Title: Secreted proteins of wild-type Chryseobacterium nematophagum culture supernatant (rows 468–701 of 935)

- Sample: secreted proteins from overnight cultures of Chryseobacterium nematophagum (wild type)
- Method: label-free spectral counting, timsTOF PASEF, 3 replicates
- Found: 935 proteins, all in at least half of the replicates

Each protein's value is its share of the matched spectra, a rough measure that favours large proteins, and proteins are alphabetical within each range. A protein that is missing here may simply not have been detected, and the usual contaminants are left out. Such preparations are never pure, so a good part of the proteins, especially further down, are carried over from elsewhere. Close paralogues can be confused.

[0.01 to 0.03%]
Acetyl-coenzyme A carboxylase carboxyl transferase subunit alpha (accA) [A0A3M7TN01]; Alanine--tRNA ligase (alaS) [A0A3M7TJX7]; Asparagine--tRNA ligase (asnS) [A0A3M7TF71]; ATP synthase gamma chain (atpG) [A0A3M7LA47]; ATP-dependent Clp protease proteolytic subunit (clpP) [A0A3M7L7G1]; Peptidase M23 (D1631_00940) [A0A3M7TBQ0]; Uroporphyrinogen-III synthase (D1631_02310) [A0A3M7TLA0]; Quinol:cytochrome C oxidoreductase (D1631_02605) [A0A3M7TBV7]; ATP-dependent Clp protease ATP-binding subunit (D1631_03040) [A0A3M7LEQ3]; TraR/DksA family transcriptional regulator (D1631_04570) [A0A3M7TCP6]; PorV/PorQ family protein (D1631_04900) [A0A3M7LFF3]; Organic solvent tolerance protein OstA (D1631_06560) [A0A3M7TDF2]; NifU family protein (D1631_07335) [A0A3M7TFJ0]; NUDIX domain-containing protein (D1631_08190) [A0A3M7TFN3]; Uncharacterized protein (D1631_08865) [A0A3M7TH98]; DNA-binding response regulator (D1631_09445) [A0A3M7THJ9]; aldehyde dehydrogenase (NAD(+)) (D1631_10625) [A0A3M7TFJ5].
Fasciclin domain-containing protein (D1631_11120) [A0A3M7TFT4]; TonB-dependent receptor (D1631_11300) [A0A3M7TKK6]; CoA transferase subunit A (D1631_12935) [A0A3M7LAU4]; YceI family protein (D1631_13635) [A0A3M7THY8]; GAF domain-containing protein (D1631_13760) [A0A3M7TH74]; STAS/SEC14 domain-containing protein (D1631_14490) [A0A3M7THL3]; Flavin reductase family protein (D1631_15145) [A0A3M7TJH5]; Peptidyl-prolyl cis-trans isomerase (D1631_15770) [A0A3M7TJ13]; TerD family protein (D1631_15865) [A0A3M7TIN8]; T9SS C-terminal target domain-containing protein (D1631_16285) [A0A3M7TL38]; Uncharacterized protein (D1631_16720) [A0A3M7TK05]; Lipocalin-like domain-containing protein (D1631_17625) [A0A3M7TJ66]; DUF177 domain-containing protein (D1631_17795) [A0A3M7TKG2]; DUF4325 domain-containing protein (D1632_00180) [A0A3M7LGL7]; Noncanonical pyrimidine nucleotidase, YjjG family (D1632_00875) [A0A3M7LG59]; Serine--tRNA ligase (D1632_01045) [A0A3M7LEJ3]; Cytochrome C (D1632_01175) [A0A3M7LEV6].
methylmalonyl-CoA mutase (D1632_01210) [A0A3M7LD41]; Nitrilase family protein (D1632_01385) [A0A3M7LEY3]; BrxA/BrxB family bacilliredoxin (D1632_01705) [A0A3M7LGQ2]; Uncharacterized protein (D1632_01715) [A0A3M7LD95]; Uncharacterized protein (D1632_01870) [A0A3M7LDF6]; Uncharacterized protein (D1632_02160) [A0A3M7LFB1]; SUF system Fe-S cluster assembly protein (D1632_02565) [A0A3M7LFK1]; GLPGLI family protein (D1632_02695) [A0A3M7LFR4]; M1 family peptidase (D1632_02925) [A0A3M7LHB6]; DUF5689 domain-containing protein (D1632_03220) [A0A3M7LE35]; GLPGLI family protein (D1632_03885) [A0A3M7LGK6]; Probable transcriptional regulatory protein D1632_04175 (D1632_04175) [A0A3M7LF70]; T9SS C-terminal target domain-containing protein (D1632_04240) [A0A3M7LG79]; Uncharacterized protein (D1632_04415) [A0A3M7LDY3]; Uncharacterized protein (D1632_04535) [A0A3M7LG06]; Uncharacterized protein (D1632_04665) [A0A3M7LEI2]; HIT family protein (D1632_04690) [A0A3M7LCQ4].
ATPase (D1632_04760) [A0A3M7LEJ9]; PASTA domain-containing protein (D1632_05105) [A0A3M7LE94]; Type IX secretion system membrane protein PorP/SprF (D1632_05115) [A0A3M7LFM6]; NAD(P)H-dependent oxidoreductase subunit E (D1632_05270) [A0A3M7LCC2]; RHS repeat protein (D1632_05405) [A0A3M7LE61]; Protein glutaminase domain-containing protein (D1632_06030) [A0A3M7LAZ4]; Protein glutaminase domain-containing protein (D1632_06085) [A0A3M7LCN2]; Uncharacterized protein (D1632_06415) [A0A3M7L953]; UDP-N-acetyl-D-mannosamine dehydrogenase (D1632_06580) [A0A3M7LB86]; Sugar epimerase (D1632_06610) [A0A3M7LBE6]; PglZ domain-containing protein (D1632_06725) [A0A3M7LCT1]; Uncharacterized protein (D1632_07225) [A0A3M7LBJ9]; T9SS C-terminal target domain-containing protein (D1632_07300) [A0A3M7LBS7]; LysM peptidoglycan-binding domain-containing protein (D1632_07325) [A0A3M7LBL0]; Multidrug transporter (D1632_07335) [A0A3M7LD96]; T9SS C-terminal target domain-containing protein (D1632_07340) [A0A3M7LA58]; Glutamine--tRNA ligase (D1632_07540) [A0A3M7LD86].
T9SS C-terminal target domain-containing protein (D1632_07755) [A0A3M7LC12]; DUF4352 domain-containing protein (D1632_07975) [A0A3M7LBH6]; RHS repeat protein (D1632_08340) [A0A3M7LBP5]; Gfo/Idh/MocA family oxidoreductase (D1632_08420) [A0A3M7LC60]; Transketolase (D1632_08460) [A0A3M7LA41]; Imm33-like domain-containing protein (D1632_08795) [A0A3M7LDY5]; DUF1398 domain-containing protein (D1632_08870) [A0A3M7LCE3]; SRPBCC domain-containing protein (D1632_08890) [A0A3M7LAE9]; NAD-dependent epimerase/dehydratase family protein (D1632_08950) [A0A3M7LAF4]; Bifunctional chorismate mutase/prephenate dehydratase (D1632_09090) [A0A3M7LE03]; VOC family protein (D1632_09610) [A0A3M7LCT7]; NUDIX hydrolase (D1632_09770) [A0A3M7LAW0]; 3-hydroxyacyl-CoA dehydrogenase/enoyl-CoA hydratase family protein (D1632_10440) [A0A3M7LD80]; Uncharacterized protein (D1632_10700) [A0A3M7LEZ9]; S1/P1 Nuclease (D1632_11475) [A0A3M7L8B2]; Aerolysin family beta-barrel pore-forming toxin (D1632_11525) [A0A3M7L8C0]; Phospho-sugar mutase (D1632_11660) [A0A3M7L8J5].
oxoglutarate dehydrogenase (succinyl-transferring) (D1632_12025) [A0A3M7L816]; Uncharacterized protein (D1632_12115) [A0A3M7L8M7]; Uncharacterized protein (D1632_12245) [A0A3M7L6N4]; NHLP leader peptide family natural product (D1632_12440) [A0A3M7L8S7]; Uncharacterized protein (D1632_12495) [A0A3M7L8U1]; GEVED domain-containing protein (D1632_12580) [A0A3M7L903]; RHS repeat-associated core domain-containing protein (D1632_12645) [A0A3M7L6U1]; TonB-dependent receptor (D1632_12670) [A0A3M7L8W3]; Beta-glucosidase (D1632_13005) [A0A3M7L715]; Cell division protein FtsX (D1632_13390) [A0A3M7L782]; Gliding motility-associated C-terminal domain-containing protein (D1632_13410) [A0A3M7L7L9]; DUF937 domain-containing protein (D1632_13575) [A0A3M7L7A7]; Outer membrane protein beta-barrel domain-containing protein (D1632_13970) [A0A3M7L7H7]; Uncharacterized protein (D1632_14005) [A0A3M7L9P3]; Response regulator (D1632_14230) [A0A3M7LB39]; Phospholipase (D1632_14370) [A0A3M7LBD1]; Glycerophosphodiester phosphodiesterase (D1632_14830) [A0A3M7L9Z6].
VWA domain-containing protein (D1632_14930) [A0A3M7LA16]; Uncharacterized protein (D1632_15090) [A0A3M7L818]; YceI family protein (D1632_15250) [A0A3M7L848]; Pirin family protein (D1632_15305) [A0A3M7L856]; OsmC family peroxiredoxin (D1632_15315) [A0A3M7LA79]; N-acetyltransferase (D1632_15320) [A0A3M7LAT5]; S9 family peptidase (D1632_15785) [A0A3M7L8B7]; MBL fold metallo-hydrolase (D1632_16035) [A0A3M7L8J4]; OmpA family protein (D1632_16260) [A0A3M7L582]; MBL fold metallo-hydrolase (D1632_16375) [A0A3M7L7I0]; RHS repeat-associated core domain-containing protein (D1632_16575) [A0A3M7L763]; Cytochrome c domain-containing protein (D1632_17150) [A0A3M7L613]; DNA-binding response regulator (D1632_17245) [A0A3M7L7J1]; T9SS C-terminal target domain-containing protein (D1632_17440) [A0A3M7L7T5]; MotA/TolQ/ExbB proton channel family protein (D1632_17615) [A0A3M7L9H4]; Uncharacterized protein (D1632_17825) [A0A3M7L9M0]; Cupin domain-containing protein (D1632_17880) [A0A3M7L9N0].
DUF6759 domain-containing protein (D1632_17920) [A0A3M7L626]; 4-hydroxy-tetrahydrodipicolinate synthase (dapA) [A0A3M7TJI1]; Deoxyribose-phosphate aldolase (deoC) [A0A3M7TKE4]; Chromosomal replication initiator protein DnaA (dnaA) [A0A3M7TFP9]; Chaperone protein DnaJ (dnaJ) [A0A3M7TGW4]; Elongation factor P (efp) [A0A3M7TFM6]; Malonyl CoA-acyl carrier protein transacylase (fabD) [A0A3M7TD08]; Fructose-1,6-bisphosphatase class 1 (fbp) [A0A3M7TEX9]; Glutamate--tRNA ligase (gltX) [A0A3M7TM37]; Protein GrpE (grpE) [A0A3M7L9C8]; Inosine-5'-monophosphate dehydrogenase (guaB) [A0A3M7L639]; Porphobilinogen deaminase (hemC) [A0A3M7LFG6]; Glutamate-1-semialdehyde 2,1-aminomutase (hemL) [A0A3M7LBL9]; Histidine biosynthesis bifunctional protein HisIE (hisI) [A0A3M7LBF5]; Urocanate hydratase (hutU) [A0A3M7TKG7]; Translation initiation factor IF-3 (infC) [A0A3M7LF13]; UDP-N-acetylmuramoylalanine--D-glutamate ligase (murD) [A0A3M7LGJ2].
NH(3)-dependent NAD(+) synthetase (nadE) [A0A3M7TER7]; NADH-quinone oxidoreductase subunit D (nuoD) [A0A3M7TFH3]; Aspartate 1-decarboxylase (panD) [A0A3M7THE7]; Dipeptidase PepE (pepE) [A0A3M7THX3]; Glucose-6-phosphate isomerase (pgi) [A0A3M7TDS9]; DNA polymerase I (polA) [A0A3M7LBF6]; Pyrroline-5-carboxylate reductase (proC) [A0A3M7LAS5]; Bifunctional purine biosynthesis protein PurH (purH) [A0A3M7TF37]; dITP/XTP pyrophosphatase (rdgB) [A0A3M7L966]; dTDP-4-dehydrorhamnose reductase (rfbD) [A0A3M7TF95]; 3,4-dihydroxy-2-butanone 4-phosphate synthase (ribB) [A0A3M7TIF2]; Ribosome maturation factor RimP (rimP) [A0A3M7TCR2]; Large ribosomal subunit protein uL1 (rplA) [A0A3M7L7P5]; Large ribosomal subunit protein uL3 (rplC) [A0A3M7LG11]; Large ribosomal subunit protein bL9 (rplI) [A0A3M7TH05]; Large ribosomal subunit protein uL10 (rplJ) [A0A3M7L7H8]; DNA-directed RNA polymerase subunit beta' (rpoC) [A0A3M7L5P4].
Threonine--tRNA ligase (thrS) [A0A3M7TFU3]; DNA topoisomerase 1 (topA) [A0A3M7TDF8]; Endoribonuclease YbeY (ybeY) [A0A3M7LFG7].

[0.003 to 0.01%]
Adenine deaminase (ade) [A0A3M7TGI9]; DNA starvation/stationary phase protection protein (D1631_01490) [A0A3M7TES5]; U32 family peptidase (D1631_01570) [A0A3M7TBB5]; Cytochrome-c peroxidase (D1631_01690) [A0A3M7TCJ4]; Proline-specific endopeptidase (D1631_02315) [A0A3M7TBS1]; GatB/YqeY domain-containing protein (D1631_03710) [A0A3M7TCB7]; Cytochrome C (D1631_04400) [A0A3M7TCE7]; NADH-quinone oxidoreductase (D1631_05245) [A0A3M7LC70].
RHS repeat-associated core domain-containing protein (D1631_08410) [A0A3M7TFS6]; type I site-specific deoxyribonuclease (D1631_09820) [A0A3M7TH16]; Outer membrane lipoprotein carrier protein LolA (D1631_10595) [A0A3M7LB71]; Cyclohex-1-ene-1-carbonyl-CoA dehydrogenase (D1631_10845) [A0A3M7TFW5]; Uncharacterized protein (D1631_11460) [A0A3M7THY4]; TolC family protein (D1631_11885) [A0A3M7THK9]; Adenylosuccinate lyase (D1631_12620) [A0A3M7THF2]; SusC/RagA family TonB-linked outer membrane protein (D1631_12660) [A0A3M7TIA1].
Long-chain fatty acid--CoA ligase (D1631_13105) [A0A3M7TGV2]; Immunity protein 51 (D1631_14970) [A0A3M7L7Z2]; Integration host factor subunit beta (D1631_15005) [A0A3M7THV8]; TonB-dependent receptor (D1631_15110) [A0A3M7TKH4]; MBL fold metallo-hydrolase (D1631_17405) [A0A3M7TKA9]; Fumarate hydratase class I (D1632_01245) [A0A3M7LCY8]; Bifunctional chorismate mutase/prephenate dehydratase (D1632_01555) [A0A3M7LF21]; Cytochrome c (D1632_02755) [A0A3M7LDV7].
Aromatic hydrocarbon degradation protein (D1632_02810) [A0A3M7LDW7]; Gliding motility-associated C-terminal domain-containing protein (D1632_03315) [A0A3M7LE62]; Tetratricopeptide repeat protein (D1632_03325) [A0A3M7LE56]; T9SS C-terminal target domain-containing protein (D1632_03355) [A0A3M7LFQ9]; UDP-glucose 6-dehydrogenase (D1632_03575) [A0A3M7LG54]; Dihydroorotase (D1632_04450) [A0A3M7LFV7]; Enoyl-CoA hydratase/isomerase family protein (D1632_04630) [A0A3M7LEP0]; Uncharacterized protein (D1632_04950) [A0A3M7LDI8].
Uracil phosphoribosyltransferase (D1632_05970) [A0A3M7LDV5]; Protein glutaminase domain-containing protein (D1632_06045) [A0A3M7L8Y7]; Uncharacterized protein (D1632_06135) [A0A3M7LCP1]; FAA hydrolase family protein (D1632_06215) [A0A3M7LCI9]; 3'-5' exonuclease (D1632_06225) [A0A3M7LB19]; Polysaccharide export protein (D1632_06560) [A0A3M7LCQ0]; SH3 domain-containing protein (D1632_06965) [A0A3M7L9X9]; Linear amide C-N hydrolase (D1632_07105) [A0A3M7LD05].
Ankyrin repeat domain-containing protein (D1632_07940) [A0A3M7LDF2]; Histidine kinase (D1632_08240) [A0A3M7LBM3]; DUF2490 domain-containing protein (D1632_08875) [A0A3M7LCB8]; SusF/SusE family outer membrane protein (D1632_09155) [A0A3M7LAJ1]; NADPH-dependent oxidoreductase (D1632_09195) [A0A3M7LCQ3]; Aldo/keto reductase (D1632_09640) [A0A3M7LCY4]; NUDIX domain-containing protein (D1632_09970) [A0A3M7LAX0]; Uncharacterized protein (D1632_10245) [A0A3M7LCL7].
Alpha/beta hydrolase (D1632_10980) [A0A3M7LDE8]; Thioredoxin family protein (D1632_11995) [A0A3M7L6J4]; Uncharacterized protein (D1632_12210) [A0A3M7L6M1]; Glycosyl hydrolase-like 10 domain-containing protein (D1632_12365) [A0A3M7L875]; Alpha/beta hydrolase (D1632_12820) [A0A3M7L943]; Glyoxalase/bleomycin resistance/extradiol dioxygenase family protein (D1632_12830) [A0A3M7LAB7]; Peptidase S41 (D1632_12865) [A0A3M7L7B9]; Gfo/Idh/MocA family oxidoreductase (D1632_12920) [A0A3M7L8P5].
Class I SAM-dependent methyltransferase (D1632_13550) [A0A3M7L794]; Uncharacterized protein (D1632_14100) [A0A3M7L7J8]; Protease complex subunit PrcB family protein (D1632_14570) [A0A3M7L7Q8]; TatD family deoxyribonuclease (D1632_14710) [A0A3M7L7U0]; Bifunctional metallophosphatase/5'-nucleotidase (D1632_15840) [A0A3M7LBY3]; Oxidoreductase (D1632_16710) [A0A3M7L910]; TonB-dependent siderophore receptor (D1632_16715) [A0A3M7L5T0]; Cytochrome C (D1632_16880) [A0A3M7L5I2].
L-type lectin-like domain-containing protein (D1632_17705) [A0A3M7L9A3]; Uncharacterized protein (D1632_17985) [A0A3M7L9Q6]; Fumarate hydratase class II (fumC) [A0A3M7LEN2]; Gliding motility protein GldL (gldL) [A0A3M7LC09]; Formimidoylglutamase (hutG) [A0A3M7L9D3]; Fused isobutyryl-CoA mutase (icmF) [A0A3M7L633]; UDP-N-acetylmuramoyl-tripeptide--D-alanyl-D-alanine ligase (murF) [A0A3M7LBW2]; Phenylalanine--tRNA ligase beta subunit (pheT) [A0A3M7TGJ8].
Phosphoribosylaminoimidazole-succinocarboxamide synthase (purC) [A0A3M7LDH1]; Ribosome-binding factor A (rbfA) [A0A3M7TGP9]; 6,7-dimethyl-8-ribityllumazine synthase (ribH) [A0A3M7LFM8]; Tyrosine--tRNA ligase (tyrS) [A0A3M7TJF9]; YaiO family outer membrane beta-barrel protein (yaiO) [A0A3M7TK51]; Bacillithiol system redox-active protein YtxJ (ytxJ) [A0A3M7THN8].